Homo sapiens LGALS8, Galectin-8 [O00214] (entries 1 to 245 of 491)

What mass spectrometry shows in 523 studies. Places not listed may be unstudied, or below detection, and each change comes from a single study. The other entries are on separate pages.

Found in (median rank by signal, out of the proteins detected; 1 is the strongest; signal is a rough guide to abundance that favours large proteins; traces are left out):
• blood [no. 170 of 3400 (1 study)]
• placenta barrier model [no. 820 of 7000 (1 study)]
• 2-cell embryo [no. 930 of 6100 (1 study)]
• germinal vesicle oocytes [no. 1100 of 6000 (1 study)]
• LP-1 cells [no. 1300 of 8100 (1 study)]
• 1BR3-hTERT cells [no. 1500 of 7400 (1 study)]
• HCT-15 cells [no. 1300 of 5400 (1 study)]
• oocytes [no. 850 of 1900 (1 study)]
• fibroblasts (Homo sapiens with Human betaherpesvirus 5) [no. 1700 of 6900 (1 study)]
• epidermis [no. 1100 of 2600 (1 study)]
• LM2 cells [no. 1800 of 7400 (1 study)]
• Ewing sarcoma cells [no. 1800 of 7300 (1 study)]
• Huh7 cells (Homo sapiens with Poliovirus) [no. 930 of 1800 (1 study)]
• Huh7 cells (Homo sapiens with Dengue virus) [no. 950 of 1800 (1 study)]
• RCC4 cells [no. 1900 of 6300 (1 study)]
• granulosa cells [no. 1800 of 5700 (1 study)]
• umbilical vein endothelial cells [no. 1800 of 5500 (2 studies, 1400 to 2200)]
• HFE145 cells [no. 1200 of 2400 (1 study)]
• Huh7 cells (Homo sapiens with Zika virus) [no. 1100 of 1800 (1 study)]
• urothelial cells (Homo sapiens with BK polyomavirus) [no. 2200 of 7500 (1 study)]
• urothelial cells [no. 2200 of 7500 (1 study)]
• kidney tubular epithelial cells [no. 2400 of 9200 (1 study)]
• RT-112 cells [no. 1300 of 2600 (2 studies)]
• Caco-2 cells [no. 2100 of 7100 (2 studies, 1700 to 2600)]
• Huh7 cells (Homo sapiens with SARS coronavirus) [no. 2000 of 6500 (1 study)]
• proximal tubular epithelial cells [no. 2000 of 6400 (1 study)]
• HFFF-TERT fibroblasts (Homo sapiens with human cytomegalovirus) [no. 2300 of 7300 (1 study)]
• microglia [no. 2300 of 7200 (1 study)]
• kidney [no. 2200 of 6400 (1 study)]
• cancer-associated fibroblasts [no. 2200 of 6700 (2 studies, 2100 to 2400)]
• adipose tissue mast cells [no. 1500 of 3000 (1 study)]
• skin mast cells [no. 1500 of 2900 (1 study)]
• Caco-2 cells (Homo sapiens with Severe acute respiratory syndrome coronavirus 2) [no. 2400 of 7400 (1 study)]
• osteoblasts [no. 2400 of 7100 (1 study)]
• interventricular septum [no. 2100 of 5400 (1 study)]
• cancer cell lines [no. 2300 of 6600 (1 study)]
• fibroblasts [no. 2400 of 6800 (3 studies, 590 to 2700)]
• A549 cells (Homo sapiens with Influenza A virus) [no. 2700 of 8600 (3 studies, 1500 to 4800)]
• hematopoietic stem cells [no. 1700 of 3500 (1 study)]
• Panc-1 cells [no. 2400 of 6600 (5 studies, 1600 to 3200)]
• tear fluid [no. 1600 of 3100 (3 studies, 1600 to 1700)]
• OCI cells [no. 1600 of 2900 (1 study)]
• TT cells [no. 2600 of 8100 (1 study)]
• N/TERT-1 keratinocytes [no. 2400 of 6900 (1 study)]
• coronary artery smooth muscle cells [no. 1900 of 4000 (1 study)]
• LPS141 cells [no. 2400 of 6600 (1 study)]
• platelets [no. 1800 of 3500 (3 studies, 1400 to 2000)]
• A549-ACE2 cells (Homo sapiens with Severe acute respiratory syndrome-related coronavirus) [no. 2300 of 5700 (1 study)]
• cultured adipocytes [no. 2400 of 6000 (1 study)]
• HEL cells [no. 2300 of 5500 (1 study)]
• HaCaT cells (Homo sapiens with Human alphaherpesvirus 1) [no. 2400 of 5800 (1 study)]
• CD4+ T cells [no. 2700 of 7700 (2 studies, 1900 to 3500)]
• pleura [no. 2300 of 5500 (1 study)]
• DLD-1 cells [no. 2000 of 4200 (8 studies, middle half 1800 to 2200)]
• T-ALL cells [no. 2700 of 7500 (1 study)]
• NCI-H660 cells [no. 3000 of 9500 (1 study)]
• organotypic epidermis [no. 2600 of 6700 (1 study)]
• LS174T cells [no. 2400 of 6000 (1 study)]
• HaCaT cells [no. 2900 of 8400 (3 studies, 2100 to 2900)]
• left ventricle [no. 2600 of 6700 (2 studies, 2100 to 3100)]
• skin [no. 2100 of 4300 (2 studies, 1900 to 2400)]
• THP-1 cells (Homo sapiens with Semliki Forest virus) [no. 2300 of 4900 (1 study)]
• THP-1 cells [no. 2300 of 5100 (13 studies, middle half 2000 to 2500)]
• WM239A cells [no. 2700 of 7200 (1 study)]
• DKFZ-BT40 cells [no. 2400 of 5600 (1 study)]
• giant cell tumor of bone cells [no. 2700 of 7000 (1 study)]
• BT-20 cells [no. 2500 of 6000 (2 studies, 2500 to 2600)]
• MDA-MB-231-LM2 cells [no. 2400 of 5600 (1 study)]
• skin-derived mast cells [no. 2100 of 4100 (1 study)]
• VL-17A cells [no. 2600 of 6100 (1 study)]
• breast tumor [no. 2500 of 5800 (2 studies, 1900 to 3100)]
• mammary xenograft tumor (Homo sapiens with Mus musculus) [no. 3000 of 8100 (1 study)]
• T cells [no. 2100 of 4000 (3 studies, 2000 to 2700)]
• brain endothelial cells [no. 3100 of 8500 (1 study)]
• OV231 cells [no. 2800 of 7200 (1 study)]
• JHOC-5 cells [no. 2800 of 6900 (2 studies, 2300 to 3300)]
• stratum corneum [no. 2000 of 3500 (1 study)]
• liver sinusoidal endothelial cells [no. 2800 of 6800 (1 study)]
• HUVEC [no. 3100 of 8500 (3 studies, 3000 to 4400)]
• heart [no. 2200 of 4300 (2 studies, 1900 to 2500)]
• SW48 cells [no. 2000 of 3400 (1 study)]
• HL-60 cells [no. 2500 of 5400 (3 studies, 810 to 3700)]
• HPNE cells [no. 2400 of 4900 (1 study)]
• MD55A3 cells [no. 3000 of 7700 (1 study)]
• renal proximal tubular epithelial cells [no. 3000 of 7500 (1 study)]
• MV4-11 cells [no. 3100 of 8100 (2 studies, 2100 to 4000)]
• MCF10A cells [no. 2900 of 7200 (5 studies, 2600 to 4500)]
• hepatic stellate cells [no. 2800 of 6400 (1 study)]
• pancreatic islets [no. 2400 of 4700 (1 study)]
• renal proximal tubular epithelial cells (Homo sapiens with BK polyomavirus) [no. 3000 of 7500 (1 study)]
• PEO1 cells [no. 2800 of 6300 (1 study)]
• MUTZ-3 cells [no. 2300 of 4200 (1 study)]
• A549-ACE2 cells [no. 2700 of 6000 (2 studies, 2400 to 3100)]
• HFFF-TERT fibroblasts (Homo sapiens with Vaccinia virus) [no. 2900 of 6900 (2 studies, 1900 to 4000)]
• cultured breast cell line [no. 3000 of 6900 (1 study)]
• iPSC-derived macrophages [no. 2600 of 5300 (3 studies, 2500 to 3100)]
• THP-1 cells (Homo sapiens with Mycobacterium marinum) [no. 2000 of 3100 (1 study)]
• IMR-90 cells [no. 3100 of 7500 (1 study)]
• MIA PaCa-2 cells [no. 2800 of 6100 (7 studies, 2400 to 4200)]
• heart left ventricle [no. 3000 of 6800 (2 studies, 2800 to 3100)]
• Huh7 cells [no. 3100 of 7400 (7 studies, 1100 to 5800)]
• THP-1 macrophages [no. 2700 of 5500 (6 studies, 2200 to 3500)]
• bronchoalveolar lavage fluid [no. 2500 of 4600 (1 study)]
• SW480 cells [no. 3000 of 6900 (7 studies, 1300 to 3400)]
• HK-2 cells (Homo sapiens with Severe acute respiratory syndrome coronavirus 2) [no. 2400 of 4300 (1 study)]
• HCCLM3 cells [no. 2800 of 5800 (1 study)]
• MDA-MB-231 cells [no. 2700 of 5700 (23 studies, middle half 2100 to 3800)]
• liver endothelial cells [no. 3400 of 8400 (1 study)]
• HFFF-TERT fibroblasts [no. 3000 of 6900 (2 studies, 2000 to 4100)]
• intestinal organoid monolayers (Homo sapiens with microbial community) [no. 2900 of 6300 (1 study)]
• A673 cells [no. 2900 of 6300 (1 study)]
• TIG-3 cells [no. 3000 of 6700 (1 study)]
• diffuse intrinsic pontine glioma cells [no. 2400 of 4100 (1 study)]
• HFF-1 cells (Homo sapiens with Human betaherpesvirus 5) [no. 2600 of 5100 (1 study)]
• cholangiocytes [no. 3200 of 7500 (1 study)]
• U-87 MG cells [no. 3300 of 7900 (2 studies, 2500 to 4000)]
• NALM-6 cells [no. 3300 of 8100 (1 study)]
• THP-1 macrophages (Homo sapiens with Vaccinia virus) [no. 3200 of 7200 (1 study)]
• luminal progenitor cells [no. 2800 of 5800 (1 study)]
• monocyte-derived macrophages [no. 2800 of 5700 (6 studies, 1200 to 4100)]
• TEX cells [no. 3100 of 6800 (1 study)]
• EGI-1 cells [no. 2800 of 5800 (1 study)]
• aortic endothelial cells [no. 3500 of 8600 (1 study)]
• RPE1 cells [no. 2700 of 5100 (2 studies, 2000 to 3400)]
• SCaBER cells [no. 2800 of 5400 (1 study)]
• lung [no. 3500 of 8800 (3 studies, 3000 to 4800)]
• Hs 578T cells [no. 2900 of 5800 (1 study)]
• bone marrow mesenchymal stem cells [no. 2800 of 5500 (2 studies, 2700 to 2900)]
• myocardium [no. 2900 of 6000 (1 study)]
• craniopharyngioma [no. 2700 of 5300 (1 study)]
• iPSC-derived microglia [no. 3100 of 6700 (2 studies, 2500 to 3700)]
• white matter [no. 2800 of 5200 (2 studies, 2200 to 3300)]
• BT-474 cells [no. 2900 of 5800 (4 studies, 2200 to 3700)]
• SCC13 cells [no. 2500 of 4400 (1 study)]
• Hep3B2.1-7 cells [no. 3100 of 6600 (1 study)]
• A549 cells [no. 3200 of 6900 (17 studies, middle half 2700 to 3800)]
• GP2d cells [no. 3000 of 6200 (1 study)]
• kidney endothelial cells [no. 3500 of 8500 (1 study)]
• limbal epithelial stem cells [no. 2500 of 4100 (1 study)]
• skin organoid epidermis [no. 3200 of 7100 (1 study)]
• A549-ACE2 cells (Homo sapiens with Severe acute respiratory syndrome coronavirus 2) [no. 3000 of 6000 (2 studies, 2600 to 3400)]
• OCI-AML2 cells [no. 3000 of 6100 (1 study)]
• A375 cells [no. 3200 of 6800 (7 studies, 2000 to 5100)]
• cardiac endothelial cells [no. 3600 of 8400 (1 study)]
• SU.86.86 cells [no. 3500 of 7900 (1 study)]
• lung endothelial cells [no. 3600 of 8500 (1 study)]
• pancreatic tumor [no. 3600 of 8200 (2 studies, 3400 to 3800)]
• valve interstitial cells [no. 3400 of 7600 (1 study)]
• RKO cells [no. 3400 of 7300 (3 studies, 1500 to 4300)]
• OCI-AML5 cells [no. 3100 of 5900 (1 study)]
• iPSC-derived cardiomyocytes [no. 3200 of 6300 (2 studies, 2600 to 3800)]
• SK-BR-3 cells [no. 3000 of 5600 (1 study)]
• SET-2 cells [no. 3100 of 5900 (1 study)]
• iPSC-derived astrocytes [no. 3300 of 6800 (4 studies, 1600 to 4500)]
• pancreas [no. 3000 of 5500 (2 studies, 2800 to 3200)]
• lung adenocarcinoma cells [no. 3400 of 7100 (2 studies, 3400 to 3500)]
• pancreatic cancer cells [no. 3400 of 7000 (2 studies, 2600 to 4200)]
• leukemic stem/progenitor cells [no. 3600 of 7800 (1 study)]
• peripheral blood mononuclear cells [no. 3200 of 6300 (3 studies, 2600 to 3200)]
• Huh7 cells (Homo sapiens with Severe acute respiratory syndrome coronavirus 2) [no. 2700 of 4200 (1 study)]
• colorectal adenoma [no. 3200 of 6300 (2 studies, 2000 to 4500)]
• lentoid bodies [no. 3800 of 8700 (1 study)]
• dermal fibroblasts [no. 3200 of 6100 (4 studies, 3100 to 4100)]
• HepG2 cells [no. 3500 of 7400 (14 studies, middle half 3000 to 3800)]
• K562 cells [no. 3400 of 6900 (16 studies, middle half 2900 to 4000)]
• U1 cells (Homo sapiens with Human immunodeficiency virus 1) [no. 3300 of 6400 (1 study)]
• cultured cancer cells [no. 3800 of 8300 (1 study)]
• OCI-AML3 cells [no. 3200 of 6000 (1 study)]
• UT-7 cells [no. 3200 of 5900 (1 study)]
• mobilized peripheral blood CD34+ cells [no. 3800 of 8300 (1 study)]
• HFFF-TERT fibroblasts (Homo sapiens with Human betaherpesvirus 5) [no. 3500 of 7000 (2 studies, 2200 to 4800)]
• SW620 cells [no. 3600 of 7300 (2 studies, 3200 to 4000)]
• Huh7 cells (Homo sapiens with MERS coronavirus) [no. 3500 of 6900 (1 study)]
• bronchial epithelial cells [no. 2800 of 4600 (2 studies, 2400 to 3200)]
• liver spheroids [no. 3200 of 5900 (1 study)]
• EBC-1 cells [no. 3500 of 7100 (1 study)]
• Ewing sarcoma xenograft tumors (Homo sapiens with Mus musculus) [no. 3100 of 5600 (1 study)]
• EA.hy926 cells [no. 3700 of 7900 (2 studies, 3100 to 4400)]
• metastatic pancreatic ductal adenocarcinoma tumor [no. 3500 of 7000 (1 study)]
• SNU-C5 cells (Homo sapiens with Escherichia coli) [no. 4000 of 9100 (1 study)]
• melanoma [no. 3600 of 7300 (3 studies, 3200 to 5100)]
• skin fibroblasts [no. 3600 of 7300 (2 studies, 2400 to 4800)]
• ovarian tumor [no. 3800 of 8100 (2 studies, 2500 to 5100)]
• keratinocytes [no. 2700 of 4300 (3 studies, 2500 to 3400)]
• SIG-M5 cells [no. 3200 of 5800 (1 study)]
• brainstem [no. 2700 of 4000 (1 study)]
• H441 cells [no. 3700 of 7600 (3 studies, 2100 to 3900)]
• bronchial epithelial cells (Homo sapiens with Severe acute respiratory syndrome coronavirus 2) [no. 3100 of 5400 (1 study)]
• SNU-C5 cells [no. 3800 of 8000 (1 study)]
• liver [no. 3000 of 5000 (10 studies, middle half 2200 to 3500)]
• HT-29 cells [no. 4100 of 9100 (3 studies, 3900 to 5600)]
• SUM159PT cells [no. 3200 of 5600 (4 studies, 2900 to 3900)]
• 22Rv1 cells [no. 3400 of 6300 (4 studies, 3000 to 3900)]
• hTERT RPE-1 cells [no. 3800 of 7800 (2 studies, 3600 to 3900)]
• U937 cells [no. 3300 of 5800 (5 studies, 2600 to 3700)]
• KYSE-270 cells [no. 3900 of 8300 (1 study)]
• macrophages [no. 2700 of 3900 (1 study)]
• LNCaP cells [no. 3500 of 6600 (3 studies, 2700 to 3600)]
• Calu-3 cells (Homo sapiens with Severe acute respiratory syndrome coronavirus 2) [no. 3700 of 7400 (3 studies, 3200 to 4700)]
• gastric cancer cell lines [no. 3800 of 7500 (1 study)]
• HBEC3-KT cells [no. 3000 of 4600 (1 study)]
• hepatocytes [no. 3200 of 5200 (1 study)]
• MEG-01 cells [no. 3800 of 7300 (2 studies, 2500 to 5000)]
• liver metastasis [no. 3700 of 7000 (1 study)]
• exocrine pancreas [no. 3400 of 5800 (2 studies, 2600 to 4100)]
• brain microvascular endothelial cells [no. 3200 of 5300 (3 studies, 3200 to 4100)]
• MelJuSo cells [no. 3600 of 6700 (1 study)]
• bronchial epithelial cells (Homo sapiens with Severe acute respiratory syndrome-related coronavirus) [no. 3300 of 5400 (1 study)]
• HCT116 cells [no. 3800 of 7300 (12 studies, middle half 3500 to 4200)]
• MFM223 and MDA-MB-231 cells [no. 3700 of 6900 (1 study)]
• primary hepatocytes [no. 3300 of 5400 (2 studies, 3100 to 3400)]
• HFFF2 cells (Homo sapiens with Human betaherpesvirus 5) [no. 3700 of 6800 (1 study)]
• temporal artery [no. 2900 of 4200 (1 study)]
• CD34+ hematopoietic stem/progenitor cells [no. 3700 of 7000 (1 study)]
• Calu-3 cells [no. 3800 of 7400 (2 studies, 3100 to 4600)]
• MCF7 cells [no. 3800 of 7200 (11 studies, middle half 2900 to 4500)]
• MOLT-4 cells [no. 3500 of 6100 (1 study)]
• HEL92.1.7 cells [no. 3400 of 5800 (1 study)]
• AML cells [no. 3400 of 5700 (2 studies, 3200 to 3600)]
• LS180 cells [no. 4700 of 11000 (1 study)]
• prefrontal cortex [no. 4200 of 8500 (1 study)]
• HEK293 Flp-In cells [no. 4200 of 8400 (1 study)]
• ARPE-19 cells [no. 3700 of 6600 (2 studies, 3000 to 4400)]
• DKFZ-BT66 cells [no. 3400 of 5700 (1 study)]
• blood outgrowth endothelial cells [no. 4100 of 8300 (1 study)]
• jejunal enteroids [no. 3700 of 6700 (1 study)]
• T47D cells [no. 3300 of 5200 (4 studies, 2100 to 4400)]
• PSN1 cells [no. 4300 of 8900 (1 study)]
• LS1034 cells [no. 4000 of 7900 (1 study)]
• Capan-2 cells [no. 3200 of 4900 (1 study)]
• trophoblast stem cells [no. 3300 of 5200 (2 studies, 2600 to 4000)]
• H460 cells [no. 3700 of 6500 (1 study)]
• A431 cells [no. 4100 of 7900 (3 studies, 2400 to 4900)]
• KM12 cells [no. 3800 of 6700 (1 study)]
• low-grade serous ovarian carcinoma cell lines [no. 3400 of 5500 (1 study)]
• OV81.2 cells [no. 3900 of 7200 (1 study)]
• OVCAR-3 cells [no. 4300 of 8700 (2 studies, 3100 to 5500)]
• K029A cells [no. 3800 of 6600 (1 study)]
• Mono-Mac-6 cells [no. 3600 of 6000 (1 study)]
• breast [no. 3600 of 5900 (1 study)]
• U2OS cells [no. 4000 of 7400 (7 studies, 3400 to 5400)]
• iPSC-derived neurons [no. 4200 of 8200 (2 studies, 4100 to 4400)]
• tumor pericytes [no. 3500 of 5600 (1 study)]
• colon goblet cells [no. 3900 of 6800 (1 study)]
• NCI-H292 cells [no. 3600 of 6000 (1 study)]